Haloferax volcanii rpoB1 (DNA-directed RNA polymerase subunit B') [HVO_0348]

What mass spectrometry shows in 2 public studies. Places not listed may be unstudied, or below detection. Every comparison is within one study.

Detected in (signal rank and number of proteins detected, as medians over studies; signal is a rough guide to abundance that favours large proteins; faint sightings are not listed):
- cultured cells	no. 360 of 2200 (1 study)

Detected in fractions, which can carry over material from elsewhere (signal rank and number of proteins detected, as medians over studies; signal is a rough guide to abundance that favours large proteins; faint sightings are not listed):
- cultured cells, soluble fraction	no. 180 of 2200 (1 study)
- cultured cells, membranes	no. 370 of 2200 (1 study)